== Proteins co-purifying with the D334N variant of HA-FBXO31(ΔF-box) in human HEK293T cells ==

FBXO31 is the substrate receptor of an SCF ubiquitin ligase whose binding pocket recognises C-terminal amides on damaged protein fragments. D334N is a dominant substitution in this receptor found in a human neurodevelopmental disorder, and it is reported to impair binding of C-terminal amides. FBXO31-knockout HEK293T cells expressed HA-tagged FBXO31 carrying D334N and lacking its F-box, so that clients are bound but not ubiquitylated. Anti-HA pull-downs from these cells were compared with pull-downs from knockout cells without a tagged bait.

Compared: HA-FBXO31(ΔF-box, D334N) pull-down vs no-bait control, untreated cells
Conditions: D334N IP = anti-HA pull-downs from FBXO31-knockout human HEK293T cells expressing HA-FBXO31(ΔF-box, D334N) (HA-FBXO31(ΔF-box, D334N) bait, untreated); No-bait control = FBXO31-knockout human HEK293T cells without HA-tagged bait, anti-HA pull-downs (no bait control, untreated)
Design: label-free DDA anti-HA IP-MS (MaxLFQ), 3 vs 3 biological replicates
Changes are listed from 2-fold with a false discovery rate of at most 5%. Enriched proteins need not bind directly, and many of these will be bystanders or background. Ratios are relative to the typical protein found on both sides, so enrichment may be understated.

Of 642 proteins tested, 158 were enriched.

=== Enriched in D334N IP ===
RTRAF, RNA transcription, translation and transport factor protein	150x, 3/3 agree
PRDX4, Peroxiredoxin-4	98x, 3/3 agree
LAMTOR5, Ragulator complex protein LAMTOR5	91x, 3/3 agree
RTCB, RNA-splicing ligase RtcB homolog	90x, 3/3 agree
DDX1, ATP-dependent RNA helicase DDX1	84x, 3/3 agree
PRDX2, Peroxiredoxin-2	52x, 3/3 agree
USP7, Ubiquitin carboxyl-terminal hydrolase 7	41x, 3/3 agree
TXNDC5, Thioredoxin domain-containing protein 5	25x, 3/3 agree
FBXO31, F-box only protein 31	23x, 3/3 agree
PRDX1, Peroxiredoxin-1	20x, 3/3 agree
PFDN2, Prefoldin subunit 2	15x, 3/3 agree
FBXO11, F-box only protein 11	12x, 3/3 agree
KHDRBS1, KH domain-containing, RNA-binding, signal transduction-associated protein 1	11x, 3/3 agree
TIMM50, Mitochondrial import inner membrane translocase subunit TIM50	10x, 3/3 agree
ACLY, ATP-citrate synthase	10x, 3/3 agree
AHCY, Adenosylhomocysteinase	8.7x, 3/3 agree
HNRNPA3, Heterogeneous nuclear ribonucleoprotein A3	8.6x, 3/3 agree
KIF20A, Kinesin-like protein KIF20A	8x, 3/3 agree
FLOT2, Flotillin-2	7.5x, 3/3 agree
SFPQ, Splicing factor, proline- and glutamine-rich	7x, 3/3 agree
IRS4, Insulin receptor substrate 4	6.9x, 3/3 agree
NONO, Non-POU domain-containing octamer-binding protein	6.7x, 3/3 agree
PRMT5, Protein arginine N-methyltransferase 5	6.7x, 3/3 agree
PGAM5, Serine/threonine-protein phosphatase PGAM5, mitochondrial	6.6x, 3/3 agree
PABPC1, Polyadenylate-binding protein 1	6.3x, 3/3 agree
HNRNPL, Heterogeneous nuclear ribonucleoprotein L	6.2x, 3/3 agree
LAMTOR1, Ragulator complex protein LAMTOR1	6.1x, 3/3 agree
HNRNPK, Heterogeneous nuclear ribonucleoprotein K	6x, 3/3 agree
PFKL, ATP-dependent 6-phosphofructokinase, liver type	5.7x, 3/3 agree
KPNB1, Importin subunit beta-1	5.6x, 3/3 agree
RBM14, RNA-binding protein 14	5.6x, 3/3 agree
PRKDC, DNA-dependent protein kinase catalytic subunit	5.1x, 3/3 agree
CCT6A, T-complex protein 1 subunit zeta	5.1x, 3/3 agree
NUDC, Nuclear migration protein nudC	4.9x, 3/3 agree
SSR1, Translocon-associated protein subunit alpha	4.8x, 3/3 agree
IMPDH2, Inosine-5'-monophosphate dehydrogenase 2	4.4x, 3/3 agree
CCT7, T-complex protein 1 subunit eta	4.4x, 3/3 agree
HNRNPH1, Heterogeneous nuclear ribonucleoprotein H	4.4x, 3/3 agree
HNRNPF, Heterogeneous nuclear ribonucleoprotein F	4.2x, 3/3 agree
EPRS1, Bifunctional glutamate/proline--tRNA ligase	4.2x, 3/3 agree
CSNK1A1, Casein kinase I isoform alpha	4.1x, 3/3 agree
CCT2, T-complex protein 1 subunit beta	4x, 3/3 agree
ALDH18A1, Delta-1-pyrroline-5-carboxylate synthase	4x, 3/3 agree
SKP1, S-phase kinase-associated protein 1	3.9x, 3/3 agree
CCT8, T-complex protein 1 subunit theta	3.8x, 3/3 agree
LAMTOR4, Ragulator complex protein LAMTOR4	3.8x, 3/3 agree
CLTA, Clathrin light chain A	3.7x, 3/3 agree
CCT4, T-complex protein 1 subunit delta	3.7x, 3/3 agree
DDX51, ATP-dependent RNA helicase DDX51	3.6x, 3/3 agree
TRIM28, Transcription intermediary factor 1-beta	3.6x, 3/3 agree
C1QBP, Complement component 1 Q subcomponent-binding protein, mitochondrial	3.5x, 3/3 agree
HNRNPC, Heterogeneous nuclear ribonucleoproteins C1/C2	3.4x, 3/3 agree
KCTD10, BTB/POZ domain-containing adapter for CUL3-mediated RhoA degradation protein 3	3.3x, 3/3 agree
PRDX3, Thioredoxin-dependent peroxide reductase, mitochondrial	3.3x, 3/3 agree
DNAJA1, DnaJ homolog subfamily A member 1	3.1x, 3/3 agree
DLST, Dihydrolipoyllysine-residue succinyltransferase component of 2-oxoglutarate dehydrogenase complex, mitochondrial	3.1x, 3/3 agree
NPM1, Nucleophosmin	3x, 3/3 agree
EMD, Emerin	3x, 3/3 agree
HSP90AA1, Heat shock protein HSP 90-alpha	3x, 3/3 agree
HACD3, Very-long-chain (3R)-3-hydroxyacyl-CoA dehydratase 3	2.9x, 3/3 agree
SNRPD1, Small nuclear ribonucleoprotein Sm D1	2.9x, 3/3 agree
HSP90AB1, Heat shock protein HSP 90-beta	2.9x, 3/3 agree
CCT5, T-complex protein 1 subunit epsilon	2.8x, 3/3 agree
WDR26, WD repeat-containing protein 26	2.8x, 3/3 agree
ENY2, Transcription and mRNA export factor ENY2	2.7x, 3/3 agree
CCT3, T-complex protein 1 subunit gamma	2.7x, 3/3 agree
ERH, Enhancer of rudimentary homolog	2.6x, 3/3 agree
CLTC, Clathrin heavy chain 1	2.6x, 3/3 agree
PRMT1, Protein arginine N-methyltransferase 1	2.6x, 3/3 agree
IGBP1, Immunoglobulin-binding protein 1	2.6x, 3/3 agree
NEDD8, Ubiquitin-like protein NEDD8	2.6x, 3/3 agree
DDX3X, ATP-dependent RNA helicase DDX3X	2.5x, 3/3 agree
TCP1, T-complex protein 1 subunit alpha	2.5x, 3/3 agree
YWHAE, 14-3-3 protein epsilon	2.5x, 3/3 agree
CUL1, Cullin-1	2.5x, 3/3 agree
CDK1, Cyclin-dependent kinase 1	2.5x, 3/3 agree
YWHAQ, 14-3-3 protein theta	2.4x, 3/3 agree
FMR1, Fragile X messenger ribonucleoprotein 1	2.4x, 3/3 agree
ATAD3A, ATPase family AAA domain-containing protein 3A	2.4x, 3/3 agree
NOB1, RNA-binding protein NOB1	2.3x, 3/3 agree
RPLP0, Large ribosomal subunit protein uL10	2.3x, 3/3 agree
TUBA1B, Tubulin alpha-1B chain	2.3x, 3/3 agree
SNRPD2, Small nuclear ribonucleoprotein Sm D2	2.3x, 3/3 agree
DYNLL1, Dynein light chain 1, cytoplasmic	2.3x, 3/3 agree
BAG2, BAG family molecular chaperone regulator 2	2.2x, 3/3 agree
MARS1, Methionine--tRNA ligase, cytoplasmic	2.2x, 3/3 agree
XRCC5, X-ray repair cross-complementing protein 5	2.2x, 3/3 agree
ZNF430, Zinc finger protein 430	2.2x, 3/3 agree
MATR3, Matrin-3	2.1x, 3/3 agree
SLIRP, SRA stem-loop-interacting RNA-binding protein, mitochondrial	2.1x, 3/3 agree
DARS1, Aspartate--tRNA ligase, cytoplasmic	2.1x, 3/3 agree
HNRNPH2, Heterogeneous nuclear ribonucleoprotein H2	2.1x, 3/3 agree
CCDC8, Coiled-coil domain-containing protein 8	2.1x, 3/3 agree
CAPZB, F-actin-capping protein subunit beta	2.1x, 3/3 agree
NDUFA8, NADH dehydrogenase [ubiquinone] 1 alpha subcomplex subunit 8	2.1x, 3/3 agree
MRPL54, Large ribosomal subunit protein mL54	2.1x, 3/3 agree
SEH1L, Nucleoporin SEH1	2.1x, 3/3 agree
SLC25A3, Solute carrier family 25 member 3	2.1x, 3/3 agree
FXR1, RNA-binding protein FXR1	2x, 3/3 agree
CBX2, Chromobox protein homolog 2	2x, 3/3 agree
SNRPA, U1 small nuclear ribonucleoprotein A	2x, 3/3 agree

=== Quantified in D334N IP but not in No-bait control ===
GOPC, Golgi-associated PDZ and coiled-coil motif-containing protein	3/3 replicates
RBM45, RNA-binding protein 45	3/3 replicates
PDK1, [Pyruvate dehydrogenase (acetyl-transferring)] kinase isozyme 1, mitochondrial	3/3 replicates
PDK2, [Pyruvate dehydrogenase (acetyl-transferring)] kinase isozyme 2, mitochondrial	3/3 replicates
VBP1, Prefoldin subunit 3	3/3 replicates
LAMTOR2, Ragulator complex protein LAMTOR2	3/3 replicates
PFDN6, Prefoldin subunit 6	3/3 replicates
CTU1, Cytoplasmic tRNA 2-thiolation protein 1	3/3 replicates
LAMTOR3, Ragulator complex protein LAMTOR3	3/3 replicates
SH3PXD2B, SH3 and PX domain-containing protein 2B	3/3 replicates
SUGT1, Protein SGT1 homolog	3/3 replicates
ATP6V1G1, V-type proton ATPase subunit G 1	3/3 replicates
FEZ2, Fasciculation and elongation protein zeta-2	3/3 replicates
ATP6V1A, V-type proton ATPase catalytic subunit A	3/3 replicates
MTFR1L, Mitochondrial fission regulator 1-like	3/3 replicates
ATP5MF, ATP synthase F(0) complex subunit f, mitochondrial	3/3 replicates
BEX3, Protein BEX3	3/3 replicates
NCOA5, Nuclear receptor coactivator 5	3/3 replicates
TRIM27, Zinc finger protein RFP	3/3 replicates
NUP37, Nucleoporin Nup37	3/3 replicates
AKT1S1, Proline-rich AKT1 substrate 1	3/3 replicates
SMN1, Survival motor neuron protein	3/3 replicates
NFKB1, Nuclear factor NF-kappa-B p105 subunit	3/3 replicates
CLTB, Clathrin light chain B	3/3 replicates
NUP160, Nuclear pore complex protein Nup160	3/3 replicates
GID8, Glucose-induced degradation protein 8 homolog	3/3 replicates
RELA, Transcription factor p65	3/3 replicates
NEU3, Sialidase-3	3/3 replicates
NUP85, Nuclear pore complex protein Nup85	3/3 replicates
USP9X, Ubiquitin carboxyl-terminal hydrolase 9X	3/3 replicates
FLNA, Filamin-A	3/3 replicates
PSPC1, Paraspeckle component 1	3/3 replicates
SMU1, WD40 repeat-containing protein SMU1	3/3 replicates
COPS4, COP9 signalosome complex subunit 4	3/3 replicates
PPP6C, Serine/threonine-protein phosphatase 6 catalytic subunit	3/3 replicates
RIPK2, Receptor-interacting serine/threonine-protein kinase 2	3/3 replicates
NDUFB4, NADH dehydrogenase [ubiquinone] 1 beta subcomplex subunit 4	3/3 replicates
RACGAP1, Rac GTPase-activating protein 1	3/3 replicates
MKLN1, Muskelin	3/3 replicates
PHF5A, PHD finger-like domain-containing protein 5A	3/3 replicates
HMGCR, 3-hydroxy-3-methylglutaryl-coenzyme A reductase	3/3 replicates
ZBTB5, Zinc finger and BTB domain-containing protein 5	3/3 replicates
FTH1, Ferritin heavy chain	3/3 replicates
FLNB, Filamin-B	3/3 replicates
URB2, Unhealthy ribosome biogenesis protein 2 homolog	3/3 replicates
IQSEC1, IQ motif and SEC7 domain-containing protein 1	3/3 replicates
AKAP8, A-kinase anchor protein 8	3/3 replicates
ATP6V1E1, V-type proton ATPase subunit E 1	3/3 replicates
RPLP2, Large ribosomal subunit protein P2	3/3 replicates
MCCC2, Methylcrotonoyl-CoA carboxylase beta chain, mitochondrial	3/3 replicates
DCP1B, mRNA-decapping enzyme 1B	3/3 replicates
WDCP, WD repeat and coiled-coil-containing protein	3/3 replicates
CDC26, Anaphase-promoting complex subunit CDC26	3/3 replicates
PPP6R3, Serine/threonine-protein phosphatase 6 regulatory subunit 3	3/3 replicates
KHSRP, Far upstream element-binding protein 2	3/3 replicates
TMEM201, Transmembrane protein 201	3/3 replicates
RANBP9, Ran-binding protein 9	3/3 replicates

The top of the list is dominated by the tRNA ligase complex (RTRAF, RTCB, DDX1) and by peroxiredoxins 1, 2 and 4. Several Ragulator components are also enriched: LAMTOR1 and LAMTOR5 rise, and LAMTOR2 and LAMTOR3 were detected only with the bait. Prefoldin subunits co-purify as well, and both PRDX4 and TXNDC5 normally reside in the endoplasmic reticulum, so these two were presumably bound after cell lysis.